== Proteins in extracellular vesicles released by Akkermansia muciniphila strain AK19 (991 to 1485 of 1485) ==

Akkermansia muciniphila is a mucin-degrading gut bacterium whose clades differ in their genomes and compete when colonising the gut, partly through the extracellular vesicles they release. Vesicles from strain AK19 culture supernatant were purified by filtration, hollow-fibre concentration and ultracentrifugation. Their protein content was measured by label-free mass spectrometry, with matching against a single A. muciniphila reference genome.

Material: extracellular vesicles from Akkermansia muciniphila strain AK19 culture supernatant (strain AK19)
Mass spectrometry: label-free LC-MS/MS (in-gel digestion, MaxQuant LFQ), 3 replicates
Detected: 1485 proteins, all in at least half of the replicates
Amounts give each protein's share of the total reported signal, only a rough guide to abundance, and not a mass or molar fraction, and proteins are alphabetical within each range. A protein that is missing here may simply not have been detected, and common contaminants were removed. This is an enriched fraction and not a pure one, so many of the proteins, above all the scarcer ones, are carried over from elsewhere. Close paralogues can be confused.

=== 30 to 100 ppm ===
id,protein
alaS,Alanine--tRNA ligase
glsA,Glutaminase
hemL,"Glutamate-1-semialdehyde 2,1-aminomutase"
pdxJ,Pyridoxine 5'-phosphate synthase
rpmG,Large ribosomal subunit protein bL33
WP_012419120.1,ATP-dependent Clp protease ATP-binding subunit
WP_012419131.1,universal stress protein
WP_012419431.1,TetR/AcrR family transcriptional regulator
WP_012419843.1,"exosortase system-associated protein, TIGR04073 family"
WP_012419985.1,polyphosphate kinase 1
WP_012420501.1,phytoene/squalene synthase family protein
WP_012420842.1,MerR family transcriptional regulator
WP_012420911.1,MBL fold metallo-hydrolase
WP_012421019.1,serine/threonine protein kinase
WP_012421180.1,hypothetical protein
WP_022197787.1,glycosyltransferase family 8 protein
WP_022197801.1,glutamine-hydrolyzing GMP synthase
WP_022197934.1,hypothetical protein
WP_022198183.1,bifunctional helix-turn-helix transcriptional regulator/GNAT family N-acetyltransferase
WP_022198471.1,sulfatase-like hydrolase/transferase
WP_022198474.1,sialate O-acetylesterase
WP_022198677.1,ParB/RepB/Spo0J family partition protein
WP_022198714.1,excinuclease ABC subunit UvrB
WP_022198777.1,hypothetical protein
WP_022198796.1,lysophospholipid acyltransferase family protein
WP_022395948.1,cysteine desulfurase
WP_022395958.1,bifunctional proline dehydrogenase/L-glutamate gamma-semialdehyde dehydrogenase
WP_022396977.1,ROK family protein
WP_022397088.1,Gldg family protein
WP_022397119.1,class I SAM-dependent rRNA methyltransferase
WP_022398072.1,SufE family protein
WP_022398232.1,thioredoxin domain-containing protein
WP_022398236.1,aspartate kinase
WP_031930425.1,"translation elongation factor Ts, partial"
WP_031931038.1,hypothetical protein
WP_046435244.1,malate dehydrogenase
WP_046435714.1,6-phosphofructokinase
WP_065530040.1,quinolinate synthase NadA
WP_094136860.1,hypothetical protein
WP_094139213.1,lysophospholipid acyltransferase family protein
WP_094139364.1,DNA polymerase III subunit gamma/tau
WP_094139367.1,"2-C-methyl-D-erythritol 2,4-cyclodiphosphate synthase"
WP_094140779.1,M23 family metallopeptidase
WP_094140850.1,DUF1573 domain-containing protein
WP_102721039.1,3-deoxy-manno-octulosonate cytidylyltransferase
WP_102721371.1,UvrB/UvrC motif-containing protein
WP_102721758.1,DNA topoisomerase (ATP-hydrolyzing) subunit B
WP_102721909.1,TetR family transcriptional regulator
WP_102721968.1,aldo/keto reductase
WP_102722065.1,hypothetical protein
WP_102722078.1,DNA polymerase I
WP_102722550.1,family 10 glycosylhydrolase
WP_102722579.1,FAD-binding protein
WP_102722633.1,adenosylmethionine--8-amino-7-oxononanoate transaminase
WP_102722645.1,hypothetical protein
WP_102722659.1,sulfatase-like hydrolase/transferase
WP_102722694.1,penicillin-binding transpeptidase domain-containing protein
WP_102722696.1,hypothetical protein
WP_102722714.1,SEL1-like repeat protein
WP_102722827.1,50S ribosomal protein L11 methyltransferase
WP_102727658.1,beta-N-acetylhexosaminidase
WP_102732151.1,family 10 glycosylhydrolase
WP_102732330.1,SDR family NAD(P)-dependent oxidoreductase
WP_102733388.1,L-fuculokinase
WP_102734159.1,glutamine-hydrolyzing carbamoyl-phosphate synthase small subunit
WP_102734222.1,ABC-F family ATP-binding cassette domain-containing protein
WP_102734224.1,restriction endonuclease
WP_102734430.1,tetratricopeptide repeat protein
WP_102734460.1,carbamoyl-phosphate synthase large subunit
WP_102734472.1,phosphodiesterase YaeI
WP_102734599.1,2-dehydropantoate 2-reductase
WP_102734615.1,sugar phosphate nucleotidyltransferase
WP_102734651.1,efflux RND transporter periplasmic adaptor subunit
WP_102734756.1,HipA domain-containing protein
WP_102734759.1,hypothetical protein
WP_102734839.1,hypothetical protein
WP_102734894.1,16S rRNA (cytidine(1402)-2-O)-methyltransferase
WP_102734973.1,glycosyltransferase family 10
WP_102735022.1,DUF6371 domain-containing protein
WP_102749284.1,sulfatase
WP_128153702.1,hypothetical protein
WP_128153902.1,hypothetical protein
WP_128153956.1,TlpA family protein disulfide reductase
WP_128191239.1,hypothetical protein
WP_146018255.1,tRNA preQ1(34) S-adenosylmethionine ribosyltransferase-isomerase QueA
WP_161994109.1,UDP-N-acetylmuramoyl-tripeptide--D-alanyl-D-alanine ligase
WP_161994121.1,GDSL-type esterase/lipase family protein
WP_161994166.1,sel1 repeat family protein
WP_161994244.1,tetratricopeptide repeat protein
WP_162000106.1,amidohydrolase
WP_180970976.1,sodium:calcium symporter
WP_180971071.1,redoxin domain-containing protein
WP_180971117.1,galactokinase
WP_180972886.1,cysteine desulfurase
WP_232051385.1,23S rRNA (guanosine(2251)-2-O)-methyltransferase RlmB
WP_232051476.1,DEAD/DEAH box helicase
WP_240454351.1,glutamate-5-semialdehyde dehydrogenase

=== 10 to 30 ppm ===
id,name
Amuc_0430,CinA-like protein
bioB,Biotin synthase
coaX,Type III pantothenate kinase
dtd,D-aminoacyl-tRNA deacylase
gatC,Aspartyl/glutamyl-tRNA(Asn/Gln) amidotransferase subunit C
glaA,"Alpha-1,3-galactosidase A"
prfA,Peptide chain release factor 1
proS,Proline--tRNA ligase
truA,tRNA pseudouridine synthase A
WP_012419169.1,MarR family winged helix-turn-helix transcriptional regulator
WP_012419296.1,MBL fold metallo-hydrolase
WP_012419825.1,acyl-CoA thioesterase
WP_012419840.1,radical SAM protein
WP_012419872.1,discoidin domain-containing protein
WP_012419993.1,DJ-1/PfpI family protein
WP_012420005.1,exodeoxyribonuclease III
WP_012420088.1,preprotein translocase subunit SecE
WP_012420244.1,magnesium transporter CorA family protein
WP_012420298.1,glutamine synthetase III
WP_012420532.1,type I 3-dehydroquinate dehydratase
WP_012420638.1,DUF3472 domain-containing protein
WP_012420806.1,glycine--tRNA ligase
WP_012420895.1,peptide deformylase
WP_012421123.1,aminoglycoside phosphotransferase family protein
WP_012421152.1,nickel-dependent hydrogenase large subunit
WP_022197219.1,hypothetical protein
WP_022197457.1,alpha/beta fold hydrolase
WP_022197754.1,sulfate permease
WP_022197797.1,NYN domain-containing protein
WP_022197798.1,HAD hydrolase-like protein
WP_022197892.1,efflux RND transporter permease subunit
WP_022197900.1,metalloregulator ArsR/SmtB family transcription factor
WP_022197916.1,ferrous iron transport protein B
WP_022197918.1,heme-binding domain-containing protein
WP_022197963.1,response regulator transcription factor
WP_022198163.1,bifunctional diaminohydroxyphosphoribosylaminopyrimidine deaminase/5-amino-6-(5-phosphoribosylamino)uracil reductase RibD
WP_022198195.1,hypothetical protein
WP_022198246.1,DUF5655 domain-containing protein
WP_022198272.1,PepSY-like domain-containing protein
WP_022198588.1,hypothetical protein
WP_022198696.1,cell division protein FtsA
WP_022198759.1,NADH-quinone oxidoreductase subunit NuoF
WP_022198844.1,phosphotransferase
WP_022395960.1,KH domain-containing protein
WP_022395992.1,tetratricopeptide repeat protein
WP_022395993.1,hypothetical protein
WP_022395996.1,AMP-binding protein
WP_022396022.1,aspartate-semialdehyde dehydrogenase
WP_022396034.1,aminopeptidase
WP_022396140.1,imidazole glycerol phosphate synthase subunit HisH
WP_022396152.1,phytoene/squalene synthase family protein
WP_022396351.1,cation:proton antiporter
WP_022396377.1,aminoglycoside phosphotransferase family protein
WP_022396388.1,sugar O-acetyltransferase
WP_022396404.1,glycosyltransferase family 9 protein
WP_022396512.1,hypothetical protein
WP_022396515.1,pyruvate kinase
WP_022396717.1,carboxynorspermidine decarboxylase
WP_022396881.1,nucleoside monophosphate kinase
WP_022396999.1,hypothetical protein
WP_022397248.1,anthranilate phosphoribosyltransferase
WP_022397257.1,sigma-70 family RNA polymerase sigma factor
WP_022397433.1,"calcium-translocating P-type ATPase, PMCA-type"
WP_022397554.1,alpha/beta hydrolase
WP_022397584.1,M42 family metallopeptidase
WP_022397643.1,
WP_022397971.1,efflux RND transporter periplasmic adaptor subunit
WP_022398068.1,HPr(Ser) kinase/phosphatase
WP_022398069.1,phosphoenolpyruvate--protein phosphotransferase
WP_022398102.1,3-dehydroquinate synthase
WP_022398151.1,SPFH domain-containing protein
WP_022398168.1,STAS domain-containing protein
WP_022398327.1,dTMP kinase
WP_031929972.1,TIGR00282 family metallophosphoesterase
WP_031930139.1,tRNA guanosine(34) transglycosylase Tgt
WP_031930337.1,hemolysin family protein
WP_031930459.1,hypothetical protein
WP_031931486.1,rubrerythrin
WP_042447543.1,hypothetical protein
WP_042448087.1,NPCBM/NEW2 domain-containing protein
WP_046434351.1,ATP-binding protein
WP_046434370.1,hypothetical protein
WP_046434838.1,rhodanese-like domain-containing protein
WP_046435368.1,DNA topoisomerase (ATP-hydrolyzing) subunit B
WP_046436699.1,Fe-S cluster assembly ATPase SufC
WP_046436864.1,epoxyqueuosine reductase QueH
WP_046437071.1,hypothetical protein
WP_046437082.1,thioredoxin family protein
WP_046437682.1,galactokinase
WP_046437896.1,AAA family ATPase
WP_065529622.1,"1,4-dihydroxy-2-naphthoyl-CoA synthase"
WP_065529993.1,tRNA glutamyl-Q(34) synthetase GluQRS
WP_087393553.1,hypothetical protein
WP_094139091.1,NUDIX domain-containing protein
WP_094139120.1,phosphoenolpyruvate--protein phosphotransferase
WP_094139171.1,UDP-N-acetylmuramoyl-L-alanine--D-glutamate ligase
WP_094139252.1,glutamate-5-semialdehyde dehydrogenase
WP_094139263.1,penicillin-binding transpeptidase domain-containing protein
WP_094139351.1,phosphoribosylformimino-5-aminoimidazole carboxamide ribotide isomerase
WP_094139383.1,ATP-binding cassette domain-containing protein
WP_094139710.1,glycosyltransferase
WP_094139787.1,hypothetical protein
WP_094140204.1,biosynthetic-type acetolactate synthase large subunit
WP_094140339.1,chromosomal replication initiator protein DnaA
WP_094140362.1,SEL1-like repeat protein
WP_094140487.1,WecB/TagA/CpsF family glycosyltransferase
WP_102721043.1,peptidylprolyl isomerase
WP_102721107.1,HD domain-containing protein
WP_102721168.1,ABC-F family ATP-binding cassette domain-containing protein
WP_102721236.1,hypothetical protein
WP_102721242.1,16S rRNA (adenine(1518)-N(6)/adenine(1519)-N(6))-dimethyltransferase RsmA
WP_102721367.1,fumarylacetoacetate hydrolase family protein
WP_102721403.1,hypothetical protein
WP_102721416.1,CDP-diacylglycerol--glycerol-3-phosphate 3-phosphatidyltransferase
WP_102721423.1,DUF4340 domain-containing protein
WP_102721601.1,glycosyltransferase
WP_102721607.1,SLC13 family permease
WP_102721679.1,radical SAM protein
WP_102721694.1,ATP-dependent RNA helicase HrpA
WP_102721736.1,1-deoxy-D-xylulose-5-phosphate reductoisomerase
WP_102722012.1,ATP-binding cassette domain-containing protein
WP_102722016.1,ABC transporter permease
WP_102722026.1,DUF5110 domain-containing protein
WP_102722204.1,YidE/YbjL duplication
WP_102722288.1,methionine synthase
WP_102722311.1,serine/threonine protein kinase
WP_102722339.1,efflux RND transporter permease subunit
WP_102722566.1,hypothetical protein
WP_102722580.1,signal peptidase I
WP_102722582.1,16S rRNA (uracil(1498)-N(3))-methyltransferase
WP_102722717.1,EF-hand domain-containing protein
WP_102722721.1,LptF/LptG family permease
WP_102722810.1,inorganic phosphate transporter
WP_102732214.1,molecular chaperone DnaJ
WP_102732383.1,hypothetical protein
WP_102732676.1,ABC transporter ATP-binding protein
WP_102732741.1,ABC transporter permease subunit
WP_102732742.1,Gldg family protein
WP_102732863.1,metal ABC transporter ATP-binding protein
WP_102733116.1,LPS-assembly protein LptD
WP_102733317.1,tyrosine-type recombinase/integrase
WP_102733320.1,M60 family metallopeptidase
WP_102733386.1,sugar MFS transporter
WP_102733464.1,beta-N-acetylhexosaminidase
WP_102733509.1,50S ribosomal protein L11 methyltransferase
WP_102733515.1,NADH-quinone oxidoreductase subunit M
WP_102733520.1,PD-(D/E)XK nuclease family protein
WP_102733521.1,UvrD-helicase domain-containing protein
WP_102733589.1,hypothetical protein
WP_102733596.1,GDSL-type esterase/lipase family protein
WP_102733617.1,AsnC family transcriptional regulator
WP_102733636.1,hypothetical protein
WP_102733652.1,glycine cleavage system aminomethyltransferase GcvT
WP_102733681.1,hypothetical protein
WP_102733694.1,HDIG domain-containing protein
WP_102733701.1,"dTDP-4-amino-4,6-dideoxygalactose transaminase"
WP_102733705.1,ribosome biogenesis GTPase Der
WP_102733754.1,hypothetical protein
WP_102733761.1,DUF1015 family protein
WP_102733763.1,hypothetical protein
WP_102733816.1,hypothetical protein
WP_102733848.1,2-C-methyl-D-erythritol 4-phosphate cytidylyltransferase
WP_102733969.1,ferritin-like domain-containing protein
WP_102733975.1,multidrug efflux RND transporter permease subunit
WP_102733980.1,hypothetical protein
WP_102734108.1,hypothetical protein
WP_102734140.1,hypothetical protein
WP_102734183.1,hypothetical protein
WP_102734200.1,DUF4340 domain-containing protein
WP_102734283.1,MerR family transcriptional regulator
WP_102734294.1,SPFH domain-containing protein
WP_102734328.1,hypothetical protein
WP_102734439.1,terpene cyclase/mutase family protein
WP_102734473.1,aminopeptidase
WP_102734499.1,hypothetical protein
WP_102734575.1,alpha amylase C-terminal domain-containing protein
WP_102734588.1,hypothetical protein
WP_102734611.1,7-cyano-7-deazaguanine synthase QueC
WP_102734617.1,ferredoxin
WP_102734652.1,efflux RND transporter permease subunit
WP_102734745.1,ATP-dependent Clp protease ATP-binding subunit
WP_102734807.1,discoidin domain-containing protein
WP_102734820.1,"calcium-translocating P-type ATPase, PMCA-type"
WP_102734826.1,GYF domain-containing protein
WP_102734846.1,ATP-binding cassette domain-containing protein
WP_102734878.1,nucleoside triphosphate pyrophosphohydrolase
WP_102734889.1,(d)CMP kinase
WP_102734896.1,hypothetical protein
WP_102734954.1,C39 family peptidase
WP_102734960.1,hypothetical protein
WP_102734969.1,glycosyltransferase
WP_102735006.1,biosynthetic arginine decarboxylase
WP_102735013.1,peptidase T
WP_102735014.1,dihydroorotase
WP_102735018.1,"dTDP-glucose 4,6-dehydratase"
WP_102735024.1,UDP-N-acetylmuramate--L-alanine ligase
WP_102736015.1,hypothetical protein
WP_102736636.1,hypothetical protein
WP_102738417.1,MerR family DNA-binding transcriptional regulator
WP_102747662.1,class I SAM-dependent RNA methyltransferase
WP_102749521.1,hypothetical protein
WP_102752970.1,hypothetical protein
WP_128153428.1,glycosyltransferase family 4 protein
WP_128153441.1,C4-type zinc ribbon domain-containing protein
WP_128153474.1,beta-N-acetylhexosaminidase
WP_128153475.1,hypothetical protein
WP_128153499.1,hypothetical protein
WP_128153562.1,transglycosylase domain-containing protein
WP_128153677.1,toll/interleukin-1 receptor domain-containing protein
WP_128153704.1,PDZ domain-containing protein
WP_128153771.1,AAA family ATPase
WP_128153783.1,hypothetical protein
WP_128153785.1,hypothetical protein
WP_128153804.1,AAA family ATPase
WP_128153809.1,hypothetical protein
WP_128153820.1,PEP-CTERM sorting domain-containing protein
WP_128153825.1,hypothetical protein
WP_128153882.1,hypothetical protein
WP_128153883.1,DOMON-like domain-containing protein
WP_128153897.1,MG2 domain-containing protein
WP_128153900.1,polysaccharide deacetylase family protein
WP_128153929.1,HlyD family efflux transporter periplasmic adaptor subunit
WP_128153945.1,type I-C CRISPR-associated endonuclease Cas1c
WP_128191251.1,PEP-CTERM sorting domain-containing protein
WP_145983779.1,amino acid ABC transporter ATP-binding protein
WP_146017915.1,hypothetical protein
WP_146018195.1,hypothetical protein
WP_146018200.1,hypothetical protein
WP_146018248.1,bifunctional oligoribonuclease/PAP phosphatase NrnA
WP_161994056.1,ribonuclease D
WP_161994072.1,thioredoxin family protein
WP_161994076.1,FtsX family ABC transporter permease
WP_161994082.1,SHD1 domain-containing protein
WP_161994122.1,discoidin domain-containing protein
WP_161994132.1,efflux RND transporter periplasmic adaptor subunit
WP_161994137.1,hypothetical protein
WP_161994154.1,carbohydrate porin
WP_161994165.1,sel1 repeat family protein
WP_161994202.1,DNA recombination protein RmuC
WP_161994252.1,bifunctional oligoribonuclease/PAP phosphatase NrnA
WP_162000380.1,trypsin-like peptidase domain-containing protein
WP_162852041.1,anthranilate synthase component I family protein
WP_172621297.1,AAA family ATPase
WP_180970933.1,amidohydrolase
WP_180970984.1,glycoside hydrolase N-terminal domain-containing protein
WP_180971111.1,VacB/RNase II family 3-5 exoribonuclease
WP_180971129.1,sel1 repeat family protein
WP_180971140.1,S1C family serine protease
WP_180971795.1,C39 family peptidase
WP_180971818.1,N-acetylmuramoyl-L-alanine amidase
WP_180971838.1,competence/damage-inducible protein A
WP_202976311.1,AAA family ATPase
WP_205572125.1,DUF3320 domain-containing protein
WP_205575876.1,hypothetical protein
WP_205575918.1,autotransporter domain-containing protein
WP_215811750.1,ribonuclease HIII
WP_232051392.1,hypothetical protein
WP_232051394.1,ABC transporter substrate-binding protein
WP_232051419.1,DNA adenine methylase
WP_232051424.1,lipid-A-disaccharide synthase
WP_232051467.1,gamma carbonic anhydrase family protein
WP_232051474.1,Gfo/Idh/MocA family oxidoreductase
WP_233420555.1,glutamyl-tRNA reductase
WP_238623583.1,histidinol-phosphatase HisJ family protein
WP_238623589.1,sugar-binding protein
WP_240042797.1,arginine--tRNA ligase
WP_240454309.1,aminotransferase class I/II-fold pyridoxal phosphate-dependent enzyme
WP_240454364.1,gamma carbonic anhydrase family protein
WP_256151033.1,isoprenyl transferase

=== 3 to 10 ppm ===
gene or accession,description
WP_012419158.1,RsmB/NOP family class I SAM-dependent RNA methyltransferase
WP_012419295.1,arsenate reductase family protein
WP_012419831.1,ParB/RepB/Spo0J family partition protein
WP_012420356.1,polymer-forming cytoskeletal protein
WP_012420421.1,efflux RND transporter periplasmic adaptor subunit
WP_012420727.1,cytochrome d ubiquinol oxidase subunit II
WP_012420812.1,DUF58 domain-containing protein
WP_022196908.1,ATP-binding cassette domain-containing protein
WP_022196976.1,3-phosphoshikimate 1-carboxyvinyltransferase
WP_022197436.1,SUMF1/EgtB/PvdO family nonheme iron enzyme
WP_022197552.1,ABC transporter substrate-binding protein/permease
WP_022198556.1,Rne/Rng family ribonuclease
WP_022198790.1,redoxin domain-containing protein
WP_022198792.1,alpha-amylase family glycosyl hydrolase
WP_022396162.1,polymer-forming cytoskeletal protein
WP_022396577.1,DNA polymerase III subunit alpha
WP_022396917.1,translation initiation factor IF-2
WP_022396970.1,ABC transporter permease
WP_022397486.1,DNA gyrase/topoisomerase IV subunit A
WP_022397628.1,tetraacyldisaccharide 4-kinase
WP_022397793.1,hypothetical protein
WP_022398279.1,sulfatase-like hydrolase/transferase
WP_031930870.1,tetratricopeptide repeat protein
WP_046435568.1,glycosyltransferase family 2 protein
WP_046436769.1,uracil-DNA glycosylase
WP_046437001.1,hypothetical protein
WP_046437722.1,D-alanine--D-alanine ligase
WP_094139432.1,hypothetical protein
WP_094139499.1,hypothetical protein
WP_094139784.1,SUMF1/EgtB/PvdO family nonheme iron enzyme
WP_094140121.1,cytochrome ubiquinol oxidase subunit I
WP_102721092.1,MG2 domain-containing protein
WP_102721096.1,hypothetical protein
WP_102721165.1,hypothetical protein
WP_102721172.1,cysteine--tRNA ligase
WP_102721317.1,ATP-binding cassette domain-containing protein
WP_102721383.1,sodium:alanine symporter family protein
WP_102721457.1,hypothetical protein
WP_102721467.1,GNAT family N-acetyltransferase
WP_102721560.1,DUF1015 family protein
WP_102721725.1,alpha amylase C-terminal domain-containing protein
WP_102721874.1,ABC transporter permease
WP_102721957.1,ribosome biogenesis GTPase Der
WP_102722015.1,ABC transporter permease subunit
WP_102722097.1,3-dehydroquinate synthase
WP_102722280.1,aminodeoxychorismate synthase component I
WP_102722327.1,thiamine phosphate synthase
WP_102722446.1,DNA translocase FtsK
WP_102722504.1,MG2 domain-containing protein
WP_102722590.1,excinuclease ABC subunit UvrA
WP_102722846.1,hemolysin family protein
WP_102731943.1,U32 family peptidase
WP_102732152.1,murein biosynthesis integral membrane protein MurJ
WP_102732851.1,MlaD family protein
WP_102733069.1,Gfo/Idh/MocA family oxidoreductase
WP_102733414.1,YdcF family protein
WP_102733561.1,excinuclease ABC subunit UvrA
WP_102733679.1,tetratricopeptide repeat protein
WP_102733920.1,serine hydrolase
WP_102734083.1,pyridoxal phosphate-dependent aminotransferase
WP_102734114.1,sugar O-acetyltransferase
WP_102734344.1,SAM-dependent methyltransferase
WP_102734374.1,2-oxo acid dehydrogenase subunit E2
WP_102734416.1,MFS transporter
WP_102734479.1,phosphoadenylyl-sulfate reductase
WP_102734547.1,4-hydroxy-3-methylbut-2-enyl diphosphate reductase
WP_102734577.1,McrC family protein
WP_102734624.1,DNA polymerase I
WP_102734695.1,catalase HPII
WP_102734713.1,tetratricopeptide repeat protein
WP_102734737.1,hypothetical protein
WP_102734792.1,HAD family hydrolase
WP_102734922.1,relaxase/mobilization nuclease domain-containing protein
WP_102734967.1,glycosyltransferase
WP_102735461.1,bifunctional heptose 7-phosphate kinase/heptose 1-phosphate adenyltransferase
WP_102744340.1,translation elongation factor 4
WP_128153389.1,hypothetical protein
WP_128153927.1,hypothetical protein
WP_128153953.1,hypothetical protein
WP_128157511.1,O-antigen ligase family protein
WP_143245840.1,hypothetical protein
WP_146018247.1,transglutaminase-like domain-containing protein
WP_161994043.1,DUF5110 domain-containing protein
WP_161994097.1,4-alpha-glucanotransferase
WP_161994125.1,metal ABC transporter substrate-binding protein
WP_161994131.1,hydroxymethylbilane synthase
WP_161994146.1,VacB/RNase II family 3-5 exoribonuclease
WP_161994160.1,mechanosensitive ion channel family protein
WP_161994241.1,M60 family metallopeptidase
WP_180970910.1,pyridoxal-phosphate dependent enzyme
WP_180970952.1,anthranilate synthase component I family protein
WP_180971010.1,ribonuclease D
WP_180971067.1,ABC transporter ATP-binding protein/permease
WP_180971781.1,discoidin domain-containing protein
WP_180971812.1,beta-N-acetylglucosaminidase domain-containing protein
WP_186266139.1,putative Na+/H+ antiporter
WP_197736725.1,beta-galactosidase
WP_205597317.1,efflux RND transporter periplasmic adaptor subunit
WP_232051406.1,AAA family ATPase
WP_232051482.1,hypothetical protein
WP_240454328.1,pyridoxal phosphate-dependent aminotransferase
WP_256943612.1,DNA mismatch repair protein MutS

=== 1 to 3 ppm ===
id,description
WP_022196910.1,hypothetical protein
WP_022198202.1,pyridoxal phosphate-dependent aminotransferase
WP_022198411.1,DNA polymerase III subunit alpha
WP_022396472.1,ribosome small subunit-dependent GTPase A
WP_022397376.1,fumarate hydratase
WP_042447403.1,amino acid permease
WP_046437053.1,hypothetical protein
WP_102721686.1,pyruvate:ferredoxin (flavodoxin) oxidoreductase
WP_102722485.1,hypothetical protein
WP_102733476.1,sulfatase
WP_102734199.1,alpha-L-fucosidase
WP_102734500.1,hypothetical protein
WP_102734508.1,FAD-binding oxidoreductase
WP_102734636.1,hypothetical protein
WP_128153690.1,protein kinase
WP_146018169.1,hypothetical protein
WP_161994123.1,peptide chain release factor N(5)-glutamine methyltransferase
WP_161994177.1,alpha-N-acetylglucosaminidase
WP_180971113.1,DUF2135 domain-containing protein
WP_180971141.1,PDZ domain-containing protein

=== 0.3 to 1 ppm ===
gene or accession,name
WP_102721223.1,pilus assembly protein PilM
WP_102721374.1,beta-N-acetylglucosaminidase domain-containing protein
WP_102721390.1,RHS repeat protein
WP_102721501.1,SEL1-like repeat protein
WP_102731472.1,RHS repeat protein
WP_128153802.1,type I restriction-modification system subunit M
WP_205575926.1,RHS repeat protein